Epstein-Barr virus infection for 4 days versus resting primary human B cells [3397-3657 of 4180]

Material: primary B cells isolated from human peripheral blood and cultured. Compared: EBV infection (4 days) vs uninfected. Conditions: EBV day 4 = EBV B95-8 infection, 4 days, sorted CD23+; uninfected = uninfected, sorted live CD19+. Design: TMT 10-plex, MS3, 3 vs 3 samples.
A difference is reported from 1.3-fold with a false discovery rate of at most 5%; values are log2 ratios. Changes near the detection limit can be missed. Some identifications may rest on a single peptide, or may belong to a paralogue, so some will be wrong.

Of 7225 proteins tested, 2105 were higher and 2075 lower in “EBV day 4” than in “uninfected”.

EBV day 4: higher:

| gene name | log2 ratio | consistent replicates |
| --- | --- | --- |
| RPL22 | +0.6 | 3/3 |
| PLCG1 | +0.6 | 3/3 |
| EMC1 | +0.6 | 3/3 |
| CLPTM1 | +0.6 | 3/3 |
| CBFA2T3 | +0.6 | 3/3 |
| TDRD3 | +0.6 | 3/3 |
| SUPT16H | +0.6 | 3/3 |
| XPNPEP1 | +0.6 | 3/3 |
| DCUN1D5 | +0.6 | 3/3 |
| NUDCD1 | +0.6 | 3/3 |
| AHCY | +0.6 | 3/3 |
| ATAD3A | +0.6 | 3/3 |
| YWHAH | +0.6 | 3/3 |
| ZC3H7A | +0.6 | 3/3 |
| PMVK | +0.6 | 3/3 |
| RPL29 | +0.6 | 3/3 |
| PKM | +0.6 | 3/3 |
| UBE3C | +0.6 | 3/3 |
| HEATR6 | +0.6 | 3/3 |
| BCKDK | +0.6 | 3/3 |
| RPS2 | +0.6 | 3/3 |
| CKAP5 | +0.6 | 3/3 |
| RANGAP1 | +0.6 | 3/3 |
| RRP7A | +0.6 | 3/3 |
| DNAJA4 | +0.6 | 2/2 |
| PFDN6 | +0.6 | 3/3 |
| SEMA7A | +0.6 | 3/3 |
| ACBD6 | +0.6 | 3/3 |
| RFC1 | +0.6 | 3/3 |
| SIAE | +0.6 | 3/3 |
| EIF4G3 | +0.6 | 3/3 |
| MRPL17 | +0.6 | 3/3 |
| LRSAM1 | +0.6 | 3/3 |
| HAUS5 | +0.6 | 3/3 |
| TCP11L1 | +0.6 | 3/3 |
| PRELID1 | +0.6 | 3/3 |
| MRRF | +0.6 | 3/3 |
| RPL35 | +0.6 | 3/3 |
| PPP6R3 | +0.6 | 3/3 |
| EARS2 | +0.6 | 3/3 |
| EBNA1BP2 | +0.6 | 3/3 |
| TFAP4 | +0.6 | 3/3 |
| EPSTI1 | +0.6 | 3/3 |
| RPS8 | +0.6 | 3/3 |
| CCDC59 | +0.6 | 3/3 |
| PRMT5 | +0.6 | 3/3 |
| RPP30 | +0.6 | 3/3 |
| ZCCHC7 | +0.6 | 3/3 |
| TRIAP1 | +0.6 | 3/3 |
| RPS15 | +0.6 | 3/3 |
| RANBP10 | +0.6 | 3/3 |
| SFMBT2 | +0.6 | 2/2 |
| COQ3 | +0.6 | 3/3 |
| RPL27 | +0.6 | 3/3 |
| R3HDM1 | +0.6 | 3/3 |
| IFNGR1 | +0.6 | 3/3 |
| PYROXD1 | +0.6 | 3/3 |
| EMG1 | +0.6 | 3/3 |
| ANAPC1 | +0.6 | 3/3 |
| VMA12 | +0.6 | 3/3 |
| DRG1 | +0.6 | 3/3 |
| RPL23A | +0.6 | 3/3 |
| IL4I1 | +0.6 | 3/3 |
| RPL34 | +0.6 | 3/3 |
| GTF2H1 | +0.6 | 3/3 |
| CHFR | +0.6 | 3/3 |
| HPRT1 | +0.6 | 3/3 |
| XPOT | +0.6 | 3/3 |
| CCT3 | +0.6 | 3/3 |
| MRPL21 | +0.6 | 3/3 |
| ELOB | +0.6 | 3/3 |
| EEF1E1 | +0.6 | 3/3 |
| IFI30 | +0.6 | 3/3 |
| EEF1A2 | +0.6 | 3/3 |
| GALNT7 | +0.6 | 3/3 |
| NCOR2 | +0.6 | 3/3 |
| DDX60L | +0.5 | 3/3 |
| RPL8 | +0.5 | 3/3 |
| POLK | +0.5 | 3/3 |
| EIF2B3 | +0.5 | 3/3 |
| FAU | +0.5 | 3/3 |
| RPS9 | +0.5 | 3/3 |
| DCP2 | +0.5 | 3/3 |
| RPL30 | +0.5 | 3/3 |
| SLC25A6 | +0.5 | 3/3 |
| ZCCHC9 | +0.5 | 3/3 |
| MYCBP | +0.5 | 3/3 |
| MRPL45 | +0.5 | 3/3 |
| GPI | +0.5 | 3/3 |
| UBE2K | +0.5 | 3/3 |
| POLD4 | +0.5 | 3/3 |
| FUCA1 | +0.5 | 3/3 |
| MRPS30 | +0.5 | 3/3 |
| PARN | +0.5 | 3/3 |
| MRPL57 | +0.5 | 3/3 |
| GTF2H4 | +0.5 | 3/3 |
| UPF1 | +0.5 | 3/3 |
| MGAT2 | +0.5 | 3/3 |
| MPZL1 | +0.5 | 3/3 |
| HEMK2 | +0.5 | 3/3 |
| PDRG1 | +0.5 | 3/3 |
| PAK1 | +0.5 | 3/3 |
| DDX31 | +0.5 | 3/3 |
| DHX29 | +0.5 | 3/3 |
| BAG6 | +0.5 | 3/3 |
| SSRP1 | +0.5 | 3/3 |
| TOR1AIP2 | +0.5 | 3/3 |
| EIF3G | +0.5 | 3/3 |
| DCAF10 | +0.5 | 3/3 |
| EIF3I | +0.5 | 3/3 |
| LDLRAP1 | +0.5 | 3/3 |
| MFSD6 | +0.5 | 3/3 |
| EIF4B | +0.5 | 3/3 |
| NUDCD2 | +0.5 | 3/3 |
| AASDHPPT | +0.5 | 3/3 |
| UCHL5 | +0.5 | 3/3 |
| GALNT2 | +0.5 | 3/3 |
| SGSM3 | +0.5 | 3/3 |
| MAEA | +0.5 | 3/3 |
| GRN | +0.5 | 3/3 |
| MRPS18A | +0.5 | 3/3 |
| BAZ2A | +0.5 | 3/3 |
| RPS26 | +0.5 | 3/3 |
| GTF3C3 | +0.5 | 3/3 |
| TTC9C | +0.5 | 3/3 |
| RPS16 | +0.5 | 3/3 |
| NABP2 | +0.5 | 3/3 |
| L2HGDH | +0.5 | 3/3 |
| GEMIN2 | +0.5 | 3/3 |
| FOXK2 | +0.5 | 3/3 |
| LSG1 | +0.5 | 3/3 |

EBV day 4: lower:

| symbol | log2 ratio | consistent replicates |
| --- | --- | --- |
| HLA-DPB1 | -0.5 | 3/3 |
| ZNF8 | -0.5 | 3/3 |
| FIBP | -0.5 | 3/3 |
| ATP2B4 | -0.5 | 3/3 |
| LMAN2L | -0.5 | 3/3 |
| ADA2 | -0.5 | 3/3 |
| APRT | -0.5 | 3/3 |
| CCT6B | -0.5 | 3/3 |
| RAB5C | -0.5 | 3/3 |
| TRIM4 | -0.5 | 3/3 |
| WRNIP1 | -0.5 | 3/3 |
| TBCK | -0.5 | 3/3 |
| UBE2V1 | -0.5 | 3/3 |
| PHF2 | -0.5 | 3/3 |
| TIMM10 | -0.5 | 3/3 |
| RNF169 | -0.5 | 3/3 |
| STAM2 | -0.5 | 3/3 |
| GFUS | -0.5 | 3/3 |
| ATP5PO | -0.5 | 3/3 |
| TBRG1 | -0.5 | 3/3 |
| MICALL1 | -0.5 | 3/3 |
| SIN3B | -0.5 | 3/3 |
| CCDC174 | -0.5 | 2/2 |
| TANK | -0.5 | 3/3 |
| LETMD1 | -0.5 | 2/2 |
| ATP5F1A | -0.5 | 3/3 |
| RAD21 | -0.5 | 3/3 |
| VKORC1 | -0.5 | 3/3 |
| COASY | -0.5 | 3/3 |
| NDUFC2 | -0.5 | 3/3 |
| ACTA2 | -0.5 | 3/3 |
| CCDC32 | -0.5 | 3/3 |
| HNRNPH3 | -0.5 | 3/3 |
| SUMO1 | -0.5 | 3/3 |
| ZMAT2 | -0.5 | 3/3 |
| MCRS1 | -0.5 | 3/3 |
| NUP210 | -0.5 | 3/3 |
| GYG1 | -0.5 | 3/3 |
| BRK1 | -0.5 | 3/3 |
| GLO1 | -0.5 | 3/3 |
| MYO1C | -0.5 | 3/3 |
| DKC1 | -0.5 | 3/3 |
| ATP5PF | -0.5 | 2/2 |
| DIDO1 | -0.5 | 3/3 |
| WASH2P | -0.5 | 3/3 |
| MDP1 | -0.5 | 3/3 |
| TAF11 | -0.5 | 3/3 |
| BICRA | -0.5 | 3/3 |
| MED25 | -0.5 | 3/3 |
| IGFN1 | -0.5 | 3/3 |
| TP53BP1 | -0.5 | 3/3 |
| FBXL3 | -0.5 | 3/3 |
| ADAP1 | -0.5 | 3/3 |
| RPP25 | -0.5 | 2/2 |
| TAF9 | -0.5 | 3/3 |
| MAX | -0.5 | 3/3 |
| METTL16 | -0.5 | 3/3 |
| BTK | -0.5 | 3/3 |
| MAPRE2 | -0.5 | 3/3 |
| CNNM3 | -0.5 | 3/3 |
| HNRNPA0 | -0.5 | 3/3 |
| NDUFB3 | -0.5 | 3/3 |
| CD55 | -0.5 | 3/3 |
| SMC3 | -0.5 | 3/3 |
| MMUT | -0.5 | 3/3 |
| DYRK1A | -0.5 | 3/3 |
| PIK3C2B | -0.5 | 3/3 |
| ZMYND8 | -0.5 | 3/3 |
| RCC2 | -0.5 | 3/3 |
| ESYT2 | -0.5 | 3/3 |
| MBOAT7 | -0.5 | 3/3 |
| LLGL1 | -0.5 | 3/3 |
| KCTD18 | -0.5 | 3/3 |
| SRP9 | -0.5 | 3/3 |
| ZCCHC17 | -0.5 | 3/3 |
| NRBP1 | -0.5 | 3/3 |
| PUDP | -0.5 | 3/3 |
| VPS33A | -0.5 | 3/3 |
| DENND4C | -0.5 | 3/3 |
| CHID1 | -0.5 | 3/3 |
| CPPED1 | -0.5 | 3/3 |
| WDR20 | -0.5 | 3/3 |
| AGO2 | -0.5 | 3/3 |
| SLC4A2 | -0.5 | 3/3 |
| ERCC6 | -0.5 | 3/3 |
| EXOC8 | -0.5 | 3/3 |
| NDUFS1 | -0.5 | 3/3 |
| DEPDC5 | -0.5 | 3/3 |
| STRN3 | -0.5 | 3/3 |
| NFKB2 | -0.5 | 3/3 |
| PPP6R2 | -0.5 | 3/3 |
| NFATC1 | -0.5 | 3/3 |
| DFFB | -0.5 | 3/3 |
| XRCC6 | -0.5 | 3/3 |
| SLC9A7 | -0.5 | 3/3 |
| CS | -0.5 | 3/3 |
| ABT1 | -0.5 | 3/3 |
| ITGAL | -0.5 | 3/3 |
| EXOC5 | -0.5 | 3/3 |
| WDR11 | -0.5 | 3/3 |
| CEP83 | -0.5 | 3/3 |
| PSMB4 | -0.5 | 3/3 |
| GAK | -0.5 | 3/3 |
| ACADSB | -0.5 | 3/3 |
| SRCAP | -0.5 | 3/3 |
| CHCHD6 | -0.5 | 3/3 |
| HLA-F | -0.5 | 3/3 |
| TFE3 | -0.5 | 3/3 |
| BCAP29 | -0.5 | 3/3 |
| TCOF1 | -0.5 | 3/3 |
| CFL1 | -0.5 | 3/3 |
| AHCYL2 | -0.5 | 3/3 |
| MOB1B | -0.5 | 3/3 |
| TMX3 | -0.5 | 3/3 |
| SUN1 | -0.5 | 3/3 |
| NSMAF | -0.5 | 3/3 |
| CLIP2 | -0.5 | 3/3 |
| SYNRG | -0.5 | 3/3 |
| H0YHG0 | -0.5 | 3/3 |
| KMT2B | -0.5 | 3/3 |
| KCNAB2 | -0.5 | 3/3 |
| NDUFV3 | -0.5 | 3/3 |
| DARS2 | -0.5 | 3/3 |
| RALGAPB | -0.5 | 3/3 |
| HPS6 | -0.5 | 3/3 |
| SYF2 | -0.5 | 3/3 |
| DMD | -0.5 | 3/3 |
| LRBA | -0.5 | 3/3 |
| CCDC82 | -0.5 | 3/3 |
| WARS2 | -0.5 | 3/3 |